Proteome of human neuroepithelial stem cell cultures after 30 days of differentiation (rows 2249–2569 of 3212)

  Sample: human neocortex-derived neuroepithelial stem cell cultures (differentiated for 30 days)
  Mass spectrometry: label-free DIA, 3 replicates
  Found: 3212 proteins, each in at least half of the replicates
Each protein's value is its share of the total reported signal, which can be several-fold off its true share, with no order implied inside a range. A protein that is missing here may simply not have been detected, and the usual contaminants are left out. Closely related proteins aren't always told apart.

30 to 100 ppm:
  ABCF3, ATP-binding cassette sub-family F member 3
  ACSL4, Long-chain-fatty-acid--CoA ligase 4
  ADNP, Activity-dependent neuroprotector homeobox protein
  AFDN, Afadin
  AGPAT4, 1-acyl-sn-glycerol-3-phosphate acyltransferase delta
  AIMP2, Aminoacyl tRNA synthase complex-interacting multifunctional protein 2
  ALAD, Delta-aminolevulinic acid dehydratase
  ALDH3A1, Aldehyde dehydrogenase, dimeric NADP-preferring
  ALS2, Alsin
  ALYREF, THO complex subunit 4
  AMDHD2, N-acetylglucosamine-6-phosphate deacetylase
  ANK2, Ankyrin-2
  ANKRD17, Ankyrin repeat domain-containing protein 17
  ANKRD18B, Ankyrin repeat domain-containing protein 18B
  AP3S1, AP-3 complex subunit sigma-1
  ARHGAP12, Rho GTPase-activating protein 12
  ARHGAP18, Rho GTPase-activating protein 18
  ARHGAP35, Rho GTPase-activating protein 35
  ARHGAP5, Rho GTPase-activating protein 5
  ARMCX3, Armadillo repeat-containing X-linked protein 3
  ARPC1B, Actin-related protein 2/3 complex subunit 1B
  ASCC3, Activating signal cointegrator 1 complex subunit 3
  ATG16L1, Autophagy-related protein 16-1
  ATOX1, Copper transport protein ATOX1
  ATRN, Attractin
  ATXN2, Ataxin-2
  ATXN2L, Ataxin-2-like protein
  BABAM2, BRISC and BRCA1-A complex member 2
  BAZ1B, Tyrosine-protein kinase BAZ1B
  BCAM, Basal cell adhesion molecule
  BCKDK, Branched-chain alpha-ketoacid dehydrogenase kinase
  BPNT2, Golgi-resident adenosine 3',5'-bisphosphate 3'-phosphatase
  BRI3BP, BRI3-binding protein
  BZW2, eIF5-mimic protein 1
  C11orf68, UPF0696 protein C11orf68
  CACNA2D1, Voltage-dependent calcium channel subunit alpha-2/delta-1
  CADM1, Cell adhesion molecule 1
  CAPG, Macrophage-capping protein
  CARD19, Caspase recruitment domain-containing protein 19
  CD9, CD9 antigen
  CDC16, Cell division cycle protein 16 homolog
  CHCHD2, Coiled-coil-helix-coiled-coil-helix domain-containing protein 2
  CHMP1A, Charged multivesicular body protein 1a
  CNBP, CCHC-type zinc finger nucleic acid binding protein
  COG6, Conserved oligomeric Golgi complex subunit 6
  COPS2, COP9 signalosome complex subunit 2
  CORO1A, Coronin-1A
  CYFIP2, Cytoplasmic FMR1-interacting protein 2
  CYP20A1, Cytochrome P450 20A1
  DBR1, Lariat debranching enzyme
  DCPS, m7GpppX diphosphatase
  DCUN1D1, DCN1-like protein 1
  DDB2, DNA damage-binding protein 2
  DDT, D-dopachrome decarboxylase
  DDX18, ATP-dependent RNA helicase DDX18
  DHRSX, Polyprenol dehydrogenase
  DHX38, Pre-mRNA-splicing factor ATP-dependent RNA helicase PRP16
  DIP2B, Disco-interacting protein 2 homolog B
  DLGAP4, Disks large-associated protein 4
  DNAJA3, DnaJ homolog subfamily A member 3, mitochondrial
  DNMT1, DNA (cytosine-5)-methyltransferase 1
  DNMT3A, DNA (cytosine-5)-methyltransferase 3A
  DPM3, Dolichol-phosphate mannosyltransferase subunit 3
  DPP9, Dipeptidyl peptidase 9
  DPY19L4, Probable C-mannosyltransferase DPY19L4
  DRG1, Developmentally-regulated GTP-binding protein 1
  DTNB, Dystrobrevin beta
  DVL3, Segment polarity protein dishevelled homolog DVL-3
  ECPAS, Proteasome adapter and scaffold protein ECM29
  EEF1A2, Elongation factor 1-alpha 2
  EHD4, EH domain-containing protein 4
  EIF2B2, Translation initiation factor eIF2B subunit beta
  EIF5, Eukaryotic translation initiation factor 5
  ELOC, Elongin-C
  ELP2, Elongator complex protein 2
  EMC3, ER membrane protein complex subunit 3
  EXOC6B, Exocyst complex component 6B
  EXOSC9, Exosome complex component RRP45
  FADS2, Acyl-CoA 6-desaturase
  FDX1, Adrenodoxin, mitochondrial
  FGF2, Fibroblast growth factor 2
  FN3K, Fructosamine-3-kinase
  FNBP1L, Formin-binding protein 1-like
  FNDC3A, Fibronectin type-III domain-containing protein 3A
  FTSJ3, pre-rRNA 2'-O-ribose RNA methyltransferase FTSJ3
  GAP43, Neuromodulin
  GAR1, H/ACA ribonucleoprotein complex subunit 1
  GEMIN5, Gem-associated protein 5
  GLRX, Glutaredoxin-1
  GMDS, GDP-mannose 4,6 dehydratase
  GNA14, Guanine nucleotide-binding protein subunit alpha-14
  GNE, Bifunctional UDP-N-acetylglucosamine 2-epimerase/N-acetylmannosamine kinase
  GSPT2, Eukaryotic peptide chain release factor GTP-binding subunit ERF3B
  GSTZ1, Maleylacetoacetate isomerase
  H1-0, Histone H1.0
  HAX1, HCLS1-associated protein X-1
  HEXIM1, Protein HEXIM1
  HGS, Hepatocyte growth factor-regulated tyrosine kinase substrate
  HNRNPLL, Heterogeneous nuclear ribonucleoprotein L-like
  HSPBP1, Hsp70-binding protein 1
  IDI1, Isopentenyl-diphosphate Delta-isomerase 1
  IDS, Iduronate 2-sulfatase
  IGFBP2, Insulin-like growth factor-binding protein 2
  IRS2, Insulin receptor substrate 2
  ISCA2, Iron-sulfur cluster assembly 2 homolog, mitochondrial
  ISG15, Ubiquitin-like protein ISG15
  ITGA3, Integrin alpha-3
  ITGA6, Integrin alpha-6
  JAM2, Junctional adhesion molecule B
  KAT7, Histone acetyltransferase KAT7
  KATNB1, Katanin p80 WD40 repeat-containing subunit B1
  KLC2, Kinesin light chain 2
  KLC4, Kinesin light chain 4
  LACTB, Serine beta-lactamase-like protein LACTB, mitochondrial
  LAMB1, Laminin subunit beta-1
  LAMB2, Laminin subunit beta-2
  LCMT1, Leucine carboxyl methyltransferase 1
  LCP1, Plastin-2
  LIN7C, Protein lin-7 homolog C
  LMF2, Lipase maturation factor 2
  LNPEP, Leucyl-cystinyl aminopeptidase
  LPP, Lipoma-preferred partner
  LRRC57, Leucine-rich repeat-containing protein 57
  MAD2L1, Mitotic spindle assembly checkpoint protein MAD2A
  MAGED4, Melanoma-associated antigen D4
  MAGOHB, Protein mago nashi homolog 2
  MAK16, Protein MAK16 homolog
  MAP2K4, Dual specificity mitogen-activated protein kinase kinase 4
  MAP7D1, MAP7 domain-containing protein 1
  MCM3, DNA replication licensing factor MCM3
  MCM5, DNA replication licensing factor MCM5
  MCM7, DNA replication licensing factor MCM7
  MDP1, Magnesium-dependent phosphatase 1
  MED17, Mediator of RNA polymerase II transcription subunit 17
  METTL26, Methyltransferase-like 26
  MIOS, GATOR2 complex protein MIOS
  MOV10, Helicase MOV-10
  MRPL3, Large ribosomal subunit protein uL3m
  MRPL46, Large ribosomal subunit protein mL46
  MRPL47, Large ribosomal subunit protein uL29m
  MRPS18A, Large ribosomal subunit protein mL66
  MRPS35, Small ribosomal subunit protein mS35
  MRPS6, Small ribosomal subunit protein bS6m
  MSH6, DNA mismatch repair protein Msh6
  MTAP, S-methyl-5'-thioadenosine phosphorylase
  MTCL2, Microtubule cross-linking factor 2
  MTR, Methionine synthase
  MVK, Mevalonate kinase
  MYBBP1A, Myb-binding protein 1A
  MYLK, Myosin light chain kinase, smooth muscle
  MYO5C, Unconventional myosin-Vc
  NAPG, Gamma-soluble NSF attachment protein
  NCEH1, Neutral cholesterol ester hydrolase 1
  NCK1, SH2/SH3 adapter protein NCK1
  NECAP1, Adaptin ear-binding coat-associated protein 1
  NECTIN2, Nectin-2
  NEDD1, Protein NEDD1
  NEFM, Neurofilament medium polypeptide
  NELFB, Negative elongation factor B
  NFU1, NFU1 iron-sulfur cluster scaffold homolog, mitochondrial
  NHLRC2, NHL repeat-containing protein 2
  NIN, Ninein
  NKX2-1, Homeobox protein Nkx-2.1
  NOP2, 28S rRNA (cytosine(4447)-C(5))-methyltransferase
  NTMT1, N-terminal Xaa-Pro-Lys N-methyltransferase 1
  NUDT16L1, Tudor-interacting repair regulator protein
  NUFIP2, FMR1-interacting protein NUFIP2
  NUP155, Nuclear pore complex protein Nup155
  NUP35, Nucleoporin NUP35
  NUP37, Nucleoporin Nup37
  NXF1, Nuclear RNA export factor 1
  ODF2, Outer dense fiber protein 2
  OSBPL8, Oxysterol-binding protein-related protein 8
  OXSR1, Serine/threonine-protein kinase OSR1
  P4HTM, Transmembrane prolyl 4-hydroxylase
  PALM2AKAP2, PALM2-AKAP2 fusion protein
  PDGFRB, Platelet-derived growth factor receptor beta
  PDHA2, Pyruvate dehydrogenase E1 component subunit alpha, testis-specific form, mitochondrial
  PDS5A, Sister chromatid cohesion protein PDS5 homolog A
  PGAM2, Phosphoglycerate mutase 2
  PGM2L1, Glucose 1,6-bisphosphate synthase
  PHF6, PHD finger protein 6
  PI4K2A, Phosphatidylinositol 4-kinase type 2-alpha
  PIN1, Peptidyl-prolyl cis-trans isomerase NIMA-interacting 1
  PIN4, Peptidyl-prolyl cis-trans isomerase NIMA-interacting 4
  PIP4K2B, Phosphatidylinositol 5-phosphate 4-kinase type-2 beta
  PIP4P2, Type 2 phosphatidylinositol 4,5-bisphosphate 4-phosphatase
  PITPNA, Phosphatidylinositol transfer protein alpha isoform
  PLSCR3, Phospholipid scramblase 3
  PLXNB1, Plexin-B1
  PM20D2, Xaa-Arg dipeptidase
  PNN, Pinin
  PNPLA6, Patatin-like phospholipase domain-containing protein 6
  POGLUT3, Protein O-glucosyltransferase 3
  POLDIP2, Polymerase delta-interacting protein 2
  POLR2A, DNA-directed RNA polymerase II subunit RPB1
  POLR2G, DNA-directed RNA polymerase II subunit RPB7
  PPAT, Amidophosphoribosyltransferase
  PPIC, Peptidyl-prolyl cis-trans isomerase C
  PPIG, Peptidyl-prolyl cis-trans isomerase G
  PPM1A, Protein phosphatase 1A
  PPME1, Protein phosphatase methylesterase 1
  PPP1R21, Protein phosphatase 1 regulatory subunit 21
  PPP3CC, Serine/threonine-protein phosphatase 2B catalytic subunit gamma isoform
  PPP4R1, Serine/threonine-protein phosphatase 4 regulatory subunit 1
  PPP6C, Serine/threonine-protein phosphatase 6 catalytic subunit
  PPP6R3, Serine/threonine-protein phosphatase 6 regulatory subunit 3
  PRKAA1, 5'-AMP-activated protein kinase catalytic subunit alpha-1
  PRKAG2, 5'-AMP-activated protein kinase subunit gamma-2
  PRKCB, Protein kinase C beta type
  PRTFDC1, Phosphoribosyltransferase domain-containing protein 1
  PSMG1, Proteasome assembly chaperone 1
  PTBP2, Polypyrimidine tract-binding protein 2
  PTPN1, Tyrosine-protein phosphatase non-receptor type 1
  PTPRS, Receptor-type tyrosine-protein phosphatase S
  PYCR2, Pyrroline-5-carboxylate reductase 2
  PYM1, Partner of Y14 and mago
  RAB1B, Ras-related protein Rab-1B
  RAB5B, Ras-related protein Rab-5B
  RAB8A, Ras-related protein Rab-8A
  RABGAP1, Rab GTPase-activating protein 1
  RABGGTB, Geranylgeranyl transferase type-2 subunit beta
  RALGAPB, Ral GTPase-activating protein subunit beta
  RBM4, RNA-binding protein 4
  RBX1, E3 ubiquitin-protein ligase RBX1
  RFC4, Replication factor C subunit 4
  RFT1, Man(5)GlcNAc(2)-PP-dolichol translocation protein RFT1
  RHOT2, Mitochondrial Rho GTPase 2
  RMDN1, Regulator of microtubule dynamics protein 1
  RNF7, RING-box protein 2
  ROCK2, Rho-associated protein kinase 2
  RPAP3, RNA polymerase II-associated protein 3
  RRM1, Ribonucleoside-diphosphate reductase large subunit
  RRP12, RRP12-like protein
  RTF1, RNA polymerase-associated protein RTF1 homolog
  RUSF1, RUS family member 1
  SAP30BP, SAP30-binding protein
  SCAMP1, Secretory carrier-associated membrane protein 1
  SCD, Stearoyl-CoA desaturase
  SCO2, Protein SCO2 homolog, mitochondrial
  SDF4, 45 kDa calcium-binding protein
  SEC24D, Protein transport protein Sec24D
  SEPHS1, Selenide, water dikinase 1
  SEPTIN6, Septin-6
  SF3B4, Splicing factor 3B subunit 4
  SGTB, Small glutamine-rich tetratricopeptide repeat-containing protein beta
  SHTN1, Shootin-1
  SLC12A4, Solute carrier family 12 member 4
  SLC1A4, Neutral amino acid transporter A
  SLC25A18, Mitochondrial glutamate carrier 2
  SLC25A53, Solute carrier family 25 member 53
  SLC35F6, Solute carrier family 35 member F6
  SLC44A2, Choline transporter-like protein 2
  SLC7A5, Large neutral amino acids transporter small subunit 1
  SLK, STE20-like serine/threonine-protein kinase
  SMCHD1, Structural maintenance of chromosomes flexible hinge domain-containing protein 1
  SNAP23, Synaptosomal-associated protein 23
  SNRPB, Small nuclear ribonucleoprotein-associated proteins B and B'
  SNW1, SNW domain-containing protein 1
  SORBS1, Sorbin and SH3 domain-containing protein 1
  SPARCL1, SPARC-like protein 1
  SPR, Sepiapterin reductase
  SPTLC1, Serine palmitoyltransferase 1
  SQOR, Sulfide:quinone oxidoreductase, mitochondrial
  SRGAP2, SLIT-ROBO Rho GTPase-activating protein 2
  SRRM1, Serine/arginine repetitive matrix protein 1
  STK24, Serine/threonine-protein kinase 24
  STRN3, Striatin-3
  STXBP3, Syntaxin-binding protein 3
  SUPT5H, Transcription elongation factor SPT5
  SYNJ2BP, Synaptojanin-2-binding protein
  TAB1, TGF-beta-activated kinase 1 and MAP3K7-binding protein 1
  TBC1D23, TBC1 domain family member 23
  TBC1D24, TBC1 domain family member 24
  TBCE, Tubulin-specific chaperone E
  TBCK, TBC domain-containing protein kinase-like protein
  TBPL1, TATA box-binding protein-like 1
  TCF25, Ribosome quality control complex subunit TCF25
  THOC2, THO complex subunit 2
  TIA1, Cytotoxic granule associated RNA binding protein TIA1
  TIMM21, Mitochondrial import inner membrane translocase subunit Tim21
  TIMMDC1, Complex I assembly factor TIMMDC1, mitochondrial
  TIMP3, Metalloproteinase inhibitor 3
  TJP2, Tight junction protein 2
  TKFC, Triokinase/FMN cyclase
  TMEM109, Voltage-gated monoatomic cation channel TMEM109
  TMEM201, Transmembrane protein 201
  TOLLIP, Toll-interacting protein
  TOM1, Target of Myb1 membrane trafficking protein
  TOM1L2, TOM1-like protein 2
  TRO, Trophinin
  TUBA4A, Tubulin alpha-4A chain
  TUBB8, Tubulin beta-8 chain
  TUBGCP3, Gamma-tubulin complex component 3
  TXLNA, Alpha-taxilin
  U2SURP, U2 snRNP-associated SURP motif-containing protein
  UAP1, UDP-N-acetylhexosamine pyrophosphorylase
  UBE3A, Ubiquitin-protein ligase E3A
  UBFD1, Ubiquitin domain-containing protein UBFD1
  UBR7, Putative E3 ubiquitin-protein ligase UBR7
  UCHL3, Ubiquitin carboxyl-terminal hydrolase isozyme L3
  UFD1, Ubiquitin recognition factor in ER-associated degradation protein 1
  UFSP2, Ufm1-specific protease 2
  UNC45A, Protein unc-45 homolog A
  USP10, Ubiquitin carboxyl-terminal hydrolase 10
  VAC14, Protein VAC14 homolog
  VAPA, Vesicle-associated membrane protein-associated protein A
  VLDLR, Very low-density lipoprotein receptor
  VPS26C, Vacuolar protein sorting-associated protein 26C
  VPS45, Vacuolar protein sorting-associated protein 45
  VPS4B, Vacuolar protein sorting-associated protein 4B
  VPS53, Vacuolar protein sorting-associated protein 53 homolog
  VTA1, Vacuolar protein sorting-associated protein VTA1 homolog
  WASHC4, WASH complex subunit 4
  WBP11, WW domain-binding protein 11
  WDR5, WD repeat-containing protein 5
  WDR6, tRNA (34-2'-O)-methyltransferase regulator WDR6
  WDR82, WD repeat-containing protein 82
  WNK2, Serine/threonine-protein kinase WNK2
  YME1L1, ATP-dependent zinc metalloprotease YME1L1
  ZC3H7B, Zinc finger CCCH domain-containing protein 7B